EPD1 – Ependymin-1 in Salmo salar

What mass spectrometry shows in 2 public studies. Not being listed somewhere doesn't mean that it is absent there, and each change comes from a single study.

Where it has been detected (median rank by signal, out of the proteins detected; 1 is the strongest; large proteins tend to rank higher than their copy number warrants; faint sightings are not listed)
- telencephalon  no. 31 of 9700 (1 study)
- medulla oblongata  no. 39 of 9100 (1 study)
- cerebellum  no. 46 of 9300 (1 study)
- optic tectum  no. 49 of 9400 (1 study)
- pituitary gland  no. 120 of 9400 (1 study)
- blood serum  no. 220 of 440 (1 study)